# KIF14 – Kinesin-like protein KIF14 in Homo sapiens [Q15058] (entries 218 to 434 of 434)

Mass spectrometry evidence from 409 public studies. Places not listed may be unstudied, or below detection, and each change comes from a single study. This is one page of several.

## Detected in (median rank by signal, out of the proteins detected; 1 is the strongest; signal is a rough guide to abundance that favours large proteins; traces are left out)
CD4+ T cells	rank 4900 of 7700 (2 studies, 4800 to 5000)
ARPE-19 cells	rank 5100 of 8300 (1 study)
LNCaP cells	rank 5300 of 8800 (1 study)
SK-MEL-2 cells	rank 5200 of 8000 (1 study)
OPM-2 cells	rank 5400 of 8100 (1 study)
neural progenitor cells	rank 5200 of 7500 (2 studies, 5100 to 5300)
lentoid bodies	rank 5800 of 8700 (1 study)

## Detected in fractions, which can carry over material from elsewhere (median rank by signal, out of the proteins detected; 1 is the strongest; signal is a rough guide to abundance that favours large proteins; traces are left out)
MOLM-14 cells, extracellular vesicles	rank 9 of 2800 (1 study)
Jurkat cells, extracellular vesicles	rank 29 of 4600 (1 study)
KE-37 cells, centrosomes	rank 38 of 3000 (1 study)
U2OS cells, SDS-insoluble fraction	rank 67 of 1000 (1 study)
K562 cells, lysosomal insoluble fraction	rank 250 of 3600 (1 study)
PANC-1 cells, extracellular vesicles	rank 360 of 2500 (1 study)
K562 cells, lysosomes	rank 480 of 3700 (1 study)
H1299 cells, nuclear inclusions	rank 490 of 3300 (1 study)
RPE1 cells, chromatin	rank 720 of 4600 (1 study)
HEK293 cells, chromatin	rank 720 of 4500 (1 study)
fibroblasts, organelles (Homo sapiens with Murine respirovirus)	rank 870 of 6700 (1 study)
fibroblasts, organelles	rank 920 of 6700 (1 study)
HBEC34-KT cells, culture medium	rank 1200 of 5000 (1 study)
angular gyrus, sarkosyl-insoluble fraction	rank 1500 of 7500 (1 study)
PC-3 cells, membranes	rank 1200 of 4600 (1 study)
16HBE14o- cells, microvesicles	rank 1100 of 3800 (1 study)
K562 cells, NP-40-soluble fraction	rank 1400 of 5400 (1 study)
Huh7 cells, nucleus	rank 1200 of 4200 (1 study)
HEK293 cells, mitochondria	rank 1500 of 5700 (2 studies, 1000 to 2000)
Huh7 cells, cytoplasm	rank 1500 of 5700 (1 study)
fibroblasts, nucleus	rank 1800 of 6600 (1 study)
naive pluripotent stem cells, chromatin	rank 1600 of 5600 (1 study)
fibroblasts, nucleus (Homo sapiens with Murine respirovirus)	rank 1800 of 6600 (1 study)

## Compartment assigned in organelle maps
mitochondrial matrix (UniProt gives nucleus and cytoplasm)	HCC827 cells, U251 cells
nucleus	CFBE41o- cells

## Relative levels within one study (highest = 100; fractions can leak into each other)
BT-549 cells 100, HCC1954 cells 71, HCC1569 cells 68, HCC1187 cells 65, down to SK-BR-3 cells 48
SUM149PT cells 100, BT-20 cells 83, MDA-MB-157 cells 66, CAL-51 cells 65, down to HCC1419 cells 40
BT-549 cells 100, MDA-MB-231 cells 70, MDA-MB-468 cells 70, HCC1599 cells 56, down to SUM185PE cells 34
induced pluripotent stem cells 100, embryoid bodies 78, foreskin fibroblasts 52
U-937 cells 100, MM6 cells 100, KG-1 cells 99, UT-7 cells 99, down to MM1 cells 6
induced pluripotent stem cells 100, iPSC-derived endothelial cells 17
SK-N-AS cells 100, HEK293T cells 58, CAL-33 cells 57, Jurkat cells 42
K562 cells 100, A431 cells 66, SK-MEL-147 cells 58, Jurkat cells 55, down to MCF7 cells 25
H929 cells extracellular vesicles 100, MM.1S cells extracellular vesicles 34, U266 cells extracellular vesicles 2
AsPC-1 cells 100, Panc 10.05 cells 99, PANC-1 cells 97, SW1990 cells 71, down to HPAC cells 13
K562 cells 100, NOMO-1 cells 39, MOLM-16 cells 37
fractions of MDA-MB-231 cells: blebbisomes 100, motile vesicles 59, large extracellular vesicles 10, small extracellular vesicles 8

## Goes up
human oocytes and preimplantation embryos from clinically discarded material; 2-cell embryo vs germinal vesicle oocyte: 22× (n=2)
primary B cells isolated from human peripheral blood and cultured; EBV infection (4 days) vs uninfected: 7.5× (n=3)
primary B cells isolated from human peripheral blood and cultured; EBV infection (7 days) vs uninfected: 7.3× (n=3)
primary B cells isolated from human peripheral blood and cultured; EBV infection (14 days) vs uninfected: 6.3× (n=3)
primary B cells isolated from human peripheral blood and cultured; EBV infection (28 days) vs uninfected: 6.9× (n=3)
human HCT116 colorectal cancer cells; BRG1 knockout after 8 months vs early time point: 1.5× (n=2)
human HEK293T cells; chronic heat stress 39 °C for 1 day vs 37 °C, wild type: 1.6× (n=3)
human HEK293T cells; chronic heat stress 39 °C for 4 days vs 37 °C, wild type: 1.5× (n=3)
human hTERT-RPE-1 cells synchronised with palbociclib; 10 h (G2) vs 0 h after release from palbociclib arrest: 1.3× (n=2)
human hTERT-RPE-1 cells synchronised with palbociclib; 15 h (M/early G1) vs 0 h after release from palbociclib arrest: 1.8× (n=2)
day-12 induced neurons derived from human H9 embryonic stem cells; FAM134A/B/C, TEX264 and CCPG1 quintuple knockout vs wild type: 1.4× (n=3)
day-12 induced neurons derived from human H9 embryonic stem cells; CCPG1 loss added to FAM134A/B/C and TEX264 quadruple knockout (quintuple vs quadruple knockout): 1.3× (n=3)
human induced pluripotent stem cells 201B7 vs human dermal fibroblasts HDF1388 in culture; iPSC 201B7 vs parental dermal fibroblasts: 4.8× (n=3)
human induced pluripotent stem cells differentiated into keratinocytes in culture; passage 0 vs day 17 of differentiation: 1.9× (n=5)
human jejunal enteroids derived from adult stem cells; apical-out suspension culture vs Matrigel culture, both in differentiation medium for 6 days: 5.2× (n=4)
early-stage non-small cell lung cancer tumours; squamous cell carcinoma vs adenocarcinoma: 1.3× (n=32)
early-stage non-small cell lung cancer tumours; large cell neuroendocrine carcinoma vs adenocarcinoma: 1.9× (n=10)
cytosolic fraction of human MB135 myoblasts with inducible PABPN1 Ala16; doxycycline-induced expanded PABPN1 (Ala16) vs vehicle: 1.7× (n=3)
human MCF-7 breast cancer cells FACS-sorted from 3D spheroids; co-culture with neural progenitor cells vs spheroids alone: 1.4× (n=4)
human pancreatic ductal adenocarcinoma cells; sotorasib plus JWJ-01-306 vs sotorasib alone (5 days): 2.4× (n=3)
human PC3 prostate cancer cells vs human RWPE-1 benign prostate epithelial cells; PC3 prostate cancer cells vs benign RWPE-1 cells, both in MEM: 1.7× (n=3)
human ReNcell neural stem cells differentiated into neurons; day 8 vs day 0 of neuronal induction, 3D culture: 1.8× (n=2)
human ReNcell neural stem cells differentiated into neurons; day 18 vs day 0 of neuronal induction, 3D culture: 2.2× (n=2)
human RWPE-1 benign prostate epithelial cells; KSFM vs MEM culture medium in RWPE-1 cells: 1.7× (n=3)
human SH-SY5Y neuroblastoma cells; differentiated vs undifferentiated, wild type: 1.6× (n=3)
human SH-SY5Y neuroblastoma cells; retinoic acid in 10% FBS for 6 days vs undifferentiated: 2.5× (n=3)
human SH-SY5Y neuroblastoma cells; retinoic acid then retinoic acid plus TPA in 10% FBS for 6 days vs undifferentiated: 2.1× (n=3)
human SH-SY5Y neuroblastoma cells; retinoic acid in 3% FBS for 6 days vs undifferentiated: 2× (n=3)
PMA-differentiated human THP-1 macrophages; MVA infection (12 h) vs mock-infected (12 h): 1.4× (n=2)
PMA-differentiated human THP-1 macrophages; MVA infection with cytosine arabinoside (12 h) vs mock-infected (12 h): 1.4× (n=2)

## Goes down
human 1BR3-hTERT immortalized fibroblasts; 6 Gy irradiation (48 h) vs untreated, in PBRM1 knockout cells: 1.5× (n=2)
human A375 melanoma cells; riboflavin-deficient vs 1 µM riboflavin medium, 144 h: 1.8× (n=5)
human A375 melanoma cells; CR-1-31-B (10 nM, 36 h) vs DMSO: 2.1× (n=4)
BRAF-inhibitor-resistant human A375R melanoma cells selected with PLX4032; CR-1-31-B (10 nM, 36 h) vs DMSO: 1.5× (n=4)
human A549 lung adenocarcinoma cells; bleomycin (60 ug/mL, 72 h) vs DMSO control: 2.6× (n=5)
human A549 lung adenocarcinoma cells; dexamethasone (1 µM, 48 h) vs untreated: 1.6× (n=4)
differentiated polarized monolayers of human ARPE-19 cells; LPS (24 h) vs untreated: 1.4× (n=3)
10-week cortical organoids differentiated from human induced pluripotent stem cells vs human induced pluripotent stem cells (UCLiOO017-A-1 line); cortical organoids (IDMA medium) vs undifferentiated iPSCs: quantified only in iPSC (n=3)
human neural stem cells differentiated in culture for 14 days vs human neural stem cells in culture; 14 days of differentiation (PBS) vs undifferentiated: 3.2× (n=3)
human H9 embryonic stem cells grown on Matrigel after passage on mouse feeder fibroblasts; DAP5 shRNA knockdown vs non-targeting shRNA: 1.6× (n=4)
patient-derived GNS166 glioma stem cells cultured as adherent neural stem cell cultures; 5 µM FRB44 vs untreated: 1.8× (n=4)
patient-derived GNS166 glioma stem cells cultured as adherent neural stem cell cultures; 5 µM FRB56 vs untreated: 1.8× (n=4)
human HMC3 microglial cells; narciclasine (24 h) vs DMSO: 2.1× (n=3)
human HMC3 microglial cells; Torin2 (24 h) vs DMSO: 1.7× (n=3)
human HT29 colorectal cancer cells; PHD2 and GSTP1 double knockout vs control: 2.1× (n=3)
NP-40-insoluble fraction of human IMR90 lung fibroblasts; replicative senescent vs proliferative: 2.2× (n=4)
NP-40-insoluble fraction of human IMR90 lung fibroblasts; replicative senescent vs proliferative, both ATP-supplemented: 2.3× (n=4)
total lysate of human IMR90 lung fibroblasts; replicative senescent vs proliferative: 1.9× (n=4)
proliferative early-passage human IMR90 lung fibroblasts; Inflachromene (5 days) vs untreated: quantified only in untreated (n=3)
proliferative early-passage human IMR90 lung fibroblasts; DMAG-17 (3 days) vs untreated: 2.1× (n=3)
proliferative early-passage human IMR90 lung fibroblasts; serum starvation (0.01% FBS, 1 day) vs complete medium: 4× (n=3)
proliferative early-passage human IMR90 lung fibroblasts; hydrogen peroxide (2 h, lysed 24 h later) vs untreated: 1.7× (n=3)
human IMR90 lung fibroblasts; replicative senescence vs proliferative cells: 1.6× (n=4)
induced hepatocytes differentiated from human iPSCs in culture vs human induced pluripotent stem cells; induced hepatocytes vs iPSCs, both control: quantified only in iPSC control (n=5)
human hiPSC-derived Ngn2-induced neurons vs human hiPSCs; Ngn2-induced neurons (18 days) vs hiPSCs: 7.2× (n=2)
H9 human embryonic stem cells differentiating into induced neurons by NGN2 induction; day 1 vs day 0 of neuronal differentiation: 1.4× (n=2)
H9 human embryonic stem cells differentiating into induced neurons by NGN2 induction; day 2 vs day 0 of neuronal differentiation: 1.5× (n=2)
H9 human embryonic stem cells differentiating into induced neurons by NGN2 induction; day 4 vs day 0 of neuronal differentiation: 2.9× (n=2)
H9 human embryonic stem cells differentiating into induced neurons by NGN2 induction; day 6 vs day 0 of neuronal differentiation: 3× (n=2); this study has 3 more such comparisons
human iPSC-derived cells carrying doxycycline-inducible NGN2, cultured feeder-free; day 7 of neuronal induction vs undifferentiated iPSCs: 18× (n=3)
human iPSC-derived cells carrying doxycycline-inducible NGN2, cultured feeder-free; day 14 of neuronal induction vs undifferentiated iPSCs: 6.5× (n=3)
human iPSC-derived endothelial cells vs human induced pluripotent stem cells; iPSC-derived endothelial cells (day 21) vs undifferentiated iPSCs: 5.6× (n=3)
human induced pluripotent stem cells differentiated into keratinocytes in culture; day 17 of differentiation vs day 0: 2.1× (n=5)
human KOLF2.1J iPSCs differentiated into neurons in culture; day 3 of neuronal differentiation vs undifferentiated iPSCs: 1.6× (n=5)
human KOLF2.1J iPSCs differentiated into neurons in culture; day 7 of neuronal differentiation vs undifferentiated iPSCs: 1.8× (n=5)
human KOLF2.1J iPSCs differentiated into neurons in culture; day 14 of neuronal differentiation vs undifferentiated iPSCs: 1.8× (n=5)
human KOLF2.1J iPSCs differentiated into neurons in culture; day 21 of neuronal differentiation vs undifferentiated iPSCs: 1.8× (n=5)
human KOLF2.1J iPSCs differentiated into neurons in culture; day 28 of neuronal differentiation vs undifferentiated iPSCs: 1.8× (n=5)
human NGN3-inducible iPSC-derived neurons (NGN3m line) differentiated in culture; day 5 vs day 0 of doxycycline-induced NGN3 differentiation: quantified only in Day 0 (n=3)
human NGN3-inducible iPSC-derived neurons (NGN3m line) differentiated in culture; day 5 vs day 3 of doxycycline-induced NGN3 differentiation: quantified only in Day 3 (n=3)
human Ff-I01 iPSCs differentiated into hepatocyte-like cells in 2D culture; day 4 of differentiation vs day 0 iPSCs: 1.6× (n=2)
human Ff-I01 iPSCs differentiated into hepatocyte-like cells in 2D culture; day 7 of differentiation vs day 0 iPSCs: 1.6× (n=3)
human Ff-I01 iPSCs differentiated into hepatocyte-like cells in 2D culture; day 11 of differentiation vs day 0 iPSCs: 2.3× (n=3)
human Ff-I01 iPSCs differentiated into hepatocyte-like cells in 2D culture; day 13 of differentiation vs day 0 iPSCs: 3.9× (n=3); this study has 2 more such comparisons
human K029A melanoma cells; chronic BRAF-inhibitor resistant vs parental, both DMSO-treated: 1.4× (n=3)
human K562 cells with SNORD127 gene inactivated; PMA vs untreated, in SNORD127-inactivated cells: 2.4× (n=3)
human K562 cells with SNORD98 gene inactivated; PMA vs untreated, in SNORD98-inactivated cells: 1.8× (n=4)
human K562 cells with SNORD91A gene inactivated; PMA vs untreated, in SNORD91A-inactivated cells: 3× (n=4)
lysosomes isolated by Lyso-IP from human K562 CRISPRi cells (total lysosomal extract); ATP6V1E1 knockdown vs non-targeting control: 2× (n=3)
immortalized human KM155C25 skeletal muscle satellite cells; differentiation day 1 (24 h) vs proliferating myoblasts (day -1): 1.4× (n=3)
immortalized human KM155C25 skeletal muscle satellite cells; differentiation day 2 (48 h) vs proliferating myoblasts (day -1): 1.6× (n=3)
immortalized human KM155C25 skeletal muscle satellite cells; differentiation day 3 (72 h) vs proliferating myoblasts (day -1): 1.8× (n=3)
immortalized human KM155C25 skeletal muscle satellite cells; differentiation day 4 (96 h) vs proliferating myoblasts (day -1): 2.1× (n=3)
human LNCaP cells; compound T (48 h) vs DMSO: 1.7× (n=3)
human MCF7 breast cancer cells; STARD7 shRNA knockdown vs control shRNA: 1.7× (n=3)
human MCF7 breast cancer cells; tamoxifen-resistant (TAMR) vs parental, both serum-starved and unstimulated: 1.6× (n=3)
human MDA-MB-231 breast cancer cells; palbociclib (7 days) vs DMSO, in serum-containing medium: 1.8× (n=2)
human MDA-MB-231 breast cancer cells; palbociclib (7 days) vs DMSO, serum-free medium for the last 24 h: 1.8× (n=3)
Mel-167 circulating melanoma tumor cell line with doxycycline-inducible CTTN shRNA; doxycycline-induced CTTN knockdown vs uninduced: 2.4× (n=3)
human MM.1S multiple myeloma cells; palbociclib (24 h) vs DMSO: 1.4× (n=2)
human MM.1S multiple myeloma cells; E14 (1 µM, 18 h) vs DMSO: 1.9× (n=4)
extracellular vesicles secreted by human MOLM-14 acute myeloid leukemia cells; 100 nM crenolanib vs DMSO control: 3× (n=3)
extracellular vesicles secreted by human MOLM-14 acute myeloid leukemia cells; 10 nM crenolanib plus 50 nM HPI-1 vs DMSO control: 2.2× (n=3)
human NB1 neuroblastoma cells; ALKAL2 with lorlatinib vs ALKAL2 alone, 24 h: 1.3× (n=2)
human NCI-H1944 lung adenocarcinoma cells; IFN-γ (48 h) vs no IFN-γ, both with PTP4A1 siRNA: 1.5× (n=3)
human OMM2.5 uveal melanoma cells expressing Cas9 with a doxycycline-inducible CDS2 sgRNA; doxycycline-induced CDS2 knockout vs DMSO vehicle: 2.7× (n=3)
human PANC-1 pancreatic cancer cells; RMC-7977 (24 h) vs DMSO: 1.7× (n=3)
human PANC-1 pancreatic cancer cells; RMC-7977 (168 h) vs DMSO: 2× (n=3)
human pancreatic ductal adenocarcinoma cells; sotorasib (5 days) vs DMSO: 2.5× (n=3)
pancreatic cells differentiated in vitro from human embryonic stem cell line HUES8; day 59 duct-like organoids vs day 13 pancreatic progenitors: 2× (n=3)
human PaTu-8988T pancreatic cancer cells; 5 uM brequinar (24 h) vs DMSO: 1.4× (n=3)
human PC-3 prostate cancer cells; β-boswellic acid (50 µM, 48 h) vs untreated: 1.9× (n=3)
human ReNcell neural stem cells differentiated into neurons; day 3 vs day 0 of neuronal induction, 2D culture: 3.4× (n=2)
human ReNcell neural stem cells differentiated into neurons; day 8 vs day 0 of neuronal induction, 2D culture: 3.7× (n=2)
human ReNcell neural stem cells differentiated into neurons; day 18 vs day 0 of neuronal induction, 2D culture: 3× (n=2)
human SH-SY5Y neuroblastoma cells; differentiation for 10 days vs undifferentiated, wild type: 7× (n=3)
human SW620 colorectal adenocarcinoma cells vs human SW480 colorectal adenocarcinoma cells; SW620 vs SW480 cells: 1.4× (n=3)
PMA-differentiated human THP-1 macrophages vs human THP-1 cells; PMA-differentiated M0 macrophages vs undifferentiated THP-1 monocytes: quantified only in THP-1 monocytes (n=3)
extracellular vesicles from human U266 multiple myeloma cells vs extracellular vesicles from human MM.1s multiple myeloma cells; U266 EVs vs MM.1s EVs: 20× (n=3)
human U2OS osteosarcoma cells; Nutlin-3a (24 h) vs DMSO, in parental cells: 1.8× (n=10)
human U2OS osteosarcoma cells; Nutlin-3a (24 h) vs DMSO, in RFX7 knock-out cells: 1.8× (n=10)
chromatin fraction of human U2OS cells; H2O2 (60 min) vs untreated: 1.6× (n=4)
human WI-38 fibroblast cells; aging vs control: 19×

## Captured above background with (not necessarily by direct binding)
BioID proximity-labeling pull-downs from human Flp-In T-REx 293 cells; BirA-ADAR1 p150 vs BirA-GFP, both interferon alpha 2a treated: quantified only in p150 IFN (n=3)
BioID proximity-labeling pull-downs from human Flp-In T-REx 293 cells; BirA-ADAR1 p150 EAA mutant vs BirA-GFP, both interferon alpha 2a treated: quantified only in p150 EAA IFN (n=3)
anti-HA pull-downs from human HEK293 cells; P44L HA-N-MYC pull-down vs control pull-down: 2.2× (n=2)
streptavidin pull-downs of biotinylated proteins from human HEK293 Flp-In T-REx cells expressing FLAG-TurboID constructs; RNPS1 RRM-TurboID vs NLS-TurboID control: quantified only in RNPS1 RRM (n=4)
anti-GFP pull-downs from whole cell lysates of human HEK293 cells; STIM1-GFP pull-down vs GFP alone: quantified only in WCL STIM1-GFP (n=3)
GFP-Trap pull-downs from human HEK293 cells overexpressing EGFP-tagged constructs; EGFP-MAST1 truncation mast27 pull-down vs EGFP alone: 55× (n=3)
GFP-Trap pull-downs from human HEK293 cells overexpressing EGFP-tagged constructs; EGFP-MAST1 truncation mast116 pull-down vs EGFP alone: 51× (n=3)
GFP-Trap pull-downs from human HEK293 cells overexpressing EGFP-tagged constructs; EGFP-MAST1 truncation mast168 pull-down vs EGFP alone: 29× (n=3)
streptavidin pull-downs from human HEK293T cells transiently expressing BirA* fusion proteins; BirA*-LSD1 pull-down vs BirA*-NLS: 2.4× (n=3)
BioID streptavidin pull-downs from human HEK293T cells; TRMT112-BirA* pull-down vs BirA* alone: 3.9× (n=5)
BioID streptavidin pull-downs from human HEK293T cells; TRMT112-BirA* pull-down vs eGFP-BirA*: 2.8× (n=5)
streptavidin pull-downs of biotinylated proteins from human HEK-293T cells transduced with lentiviral constructs; TurboID::SQSTM1 pull-down vs TurboID alone: 3× (n=4)
BioID1 streptavidin pull-downs from human HEK293T cells; BioID1-LRRK2 pull-down vs BioID1 tag alone: 7.3× (n=8)
anti-FLAG pull-downs from human HEK293T cells; RPL19-9xFLAG pull-down vs parental HEK293T pull-down: 2.7× (n=4)
anti-FLAG pull-downs from human HEK293T cells; RPL28-9xFLAG pull-down vs parental HEK293T pull-down: 2.2× (n=4)
streptavidin pull-downs of biotinylated proteins from human HEK293 T-REx cells expressing miniTurboID-V5; PRICKLE3 miniTurboID vs miniTurboID alone: 3.3× (n=5)
StcE E447D mucin pull-downs from human K562 leukemia cell lysate vs human K562 leukemia cell lysate; StcE E447D pull-down vs unenriched lysate: 9.6× (n=3)
streptavidin pull-downs with biotinylated monobodies from human K562 cell lysate; AS25 monobody pull-down vs HA4 Y87A control monobody pull-down: 10× (n=3)
streptavidin BioID pull-downs from human LX-2 hepatic stellate cells; BirA-TAZ pull-down vs BirA empty: quantified only in BirA-TAZ (n=3)
anti-GFP pull-downs from human MDA-MB-231 breast cancer cells stably expressing GFP or GFP-PRICKLE1; GFP-PRICKLE1 pull-down vs GFP alone: quantified only in GFP-PRICKLE1 (n=2)
streptavidin pull-downs of biotinylated proteins from human RKO cells expressing TurboID-TRIM52 vs streptavidin pull-downs of biotinylated proteins from human RKO cells expressing TurboID-EGFP; TurboID-TRIM52 pull-down vs TurboID-EGFP pull-down, both untreated: 15× (n=3)
streptavidin pull-downs of biotinylated proteins from human RPE1 cells stably expressing mCherry-p62; miniTurbo-mCherry-p62 proximity labelling vs mCherry-p62 without miniTurbo: 2.7× (n=4)

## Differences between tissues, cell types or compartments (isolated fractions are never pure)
Homo sapiens A549 cells; late vs early endosomes, infected without amphotericin B: 2.1× lower (n=3)
Homo sapiens; fibroblasts vs iPSCs: 1.9× lower (n=3)
Homo sapiens; immortalized HCMEC/D3 cells vs primary HBMVEC: 3.1× higher (n=3)
human HEK293T cells expressing cleavable epitope-tagged REEP5; microsomes vs cell lysate: 1.4× lower (n=3)
human HEK293T cells expressing cleavable epitope-tagged SEC61b; microsomes vs cell lysate: 1.5× lower (n=3)
Homo sapiens; HepG2 cells vs PH5CH hepatocytes: 14× lower (n=3)
Homo sapiens; HLE cells vs PH5CH hepatocytes: 1.8× lower (n=3)
Homo sapiens; HUVECs vs iPSCs: quantified only in iPSC (n=3)
extracellular vesicles from conditioned medium of human Jurkat cells; 30,000 g pellet vs 10,000 g pellet: 2.2× lower (n=3)
extracellular vesicles from conditioned medium of human Jurkat cells; 100,000 g pellet vs 10,000 g pellet: 16× lower (n=3)
extracellular vesicles from human MDA-MB-231 breast cancer cells; MoVes vs small EVs: 7.2× higher (n=3)
human SW480 colorectal cancer cells; small membrane-bound remnants vs cell lysate: 950× higher (n=3)
human SW620 colorectal cancer cells; small membrane-bound remnants vs cell lysate: quantified only in SW620 sMB-R (n=3)

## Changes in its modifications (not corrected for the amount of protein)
S1044 phosphorylation (Q15058): human RPE-1 retinal pigment epithelial cells; DYRK1A(WT)-SFB overexpression vs parental: 2.6× lower (n=4)
S1044 phosphorylation (Q15058): human RPE-1 retinal pigment epithelial cells; kinase-dead DYRK1A(K188R)-SFB vs wild-type DYRK1A-SFB overexpression: 2.6× higher (n=4)
S1139 phosphorylation (Q15058): human cardiac myocytes (HCM) in culture; 10% serum (10 min) vs untreated: 2.3× lower (n=4)
S12 phosphorylation (Q15058): human cardiac myocytes (HCM) in culture; 10% serum (10 min) vs untreated: 3.9× lower (n=4)
S12 phosphorylation (Q15058): human DLD-1 cells; 10% serum (10 min) vs untreated: 2.3× lower (n=4)
S12 phosphorylation (Q15058): human ML-1 cells; 10% serum (10 min) vs untreated: 1.7× lower (n=4)
S1200 phosphorylation (Q15058): human 5637 bladder cancer cells; hypoxia and glucose deprivation vs normoxia and glucose-replete: 4× lower (n=3)
S1200 phosphorylation (Q15058): human PANC-1 pancreatic carcinoma cells; vvDD-IL2 vaccinia virus infection vs mock: 1.7× lower (n=4)
S1200 phosphorylation (Q15058): human SW-480 colorectal adenocarcinoma cells; LB-100 (4 µM, 12 h) vs untreated: 2.2× higher (n=4)
S1292 phosphorylation (Q15058): human OVCAR5 ovarian cancer cells; cisplatin for 24 h vs untreated, V5-CT45 cells: quantified only in CT45 untreated (n=4)
S1292 phosphorylation (Q15058): human RPE-1 retinal pigment epithelial cells; DYRK1A(WT)-SFB overexpression vs parental: 2.6× lower (n=4)
S1292 phosphorylation (Q15058): human RPE-1 retinal pigment epithelial cells; kinase-dead DYRK1A(K188R)-SFB vs wild-type DYRK1A-SFB overexpression: 2× higher (n=4)
S2 phosphorylation (Q15058): human OVCAR5 ovarian cancer cells; cisplatin for 24 h vs untreated, V5-CT45 cells: quantified only in CT45 untreated (n=4)
S272 phosphorylation (Q15058): human D425 medulloblastoma cells; Prostetin (250 nM, 1 h) vs DMSO, both stimulated with bFGF: 2.4× lower (n=3)
S272 phosphorylation (Q15058): human SW-480 colorectal adenocarcinoma cells; LB-100 (4 µM, 12 h) vs untreated: 1.9× higher (n=4)
S298 phosphorylation (Q15058): human BL-2 Burkitt lymphoma cells; 30 min anti-IgM stimulation vs unstimulated, both with DMSO solvent: 2.2× lower (n=2)
T277 phosphorylation (Q15058): human SW-480 colorectal adenocarcinoma cells; LB-100 (4 µM, 12 h) vs untreated: 2.1× higher (n=4)
T66 phosphorylation (Q15058): human ML-1 cells; 10% serum (10 min) vs untreated: 7.8× lower (n=4)
T81 phosphorylation (Q15058): human BT-474 cells; 10% serum (10 min) vs untreated: 4.2× higher (n=4)
T915 phosphorylation (Q15058): human cardiac myocytes (HCM) in culture; 10% serum (10 min) vs untreated: 2.8× lower (n=4)
T915 phosphorylation (Q15058): human pluripotent stem cells differentiating into cerebral organoids; 8 days vs 0 min of differentiation: 1.3× lower (n=4)
Y1023 phosphotyrosine (Q15058): human TMD8 lymphoma cells expressing BTK; pirtobrutinib vs DMSO in wild-type BTK cells: 1.5× lower (n=2)
Y1023 phosphotyrosine (Q15058): human TMD8 lymphoma cells expressing BTK; pirtobrutinib vs DMSO in BTK L528W cells: 3.2× lower (n=3)
Y255 phosphotyrosine (Q15058): human TMD8 lymphoma cells expressing BTK; pirtobrutinib vs DMSO in wild-type BTK cells: 2.1× lower (n=2)
Y255 phosphotyrosine (Q15058): human TMD8 lymphoma cells expressing BTK; pirtobrutinib vs DMSO in BTK L528W cells: 3.8× lower (n=3)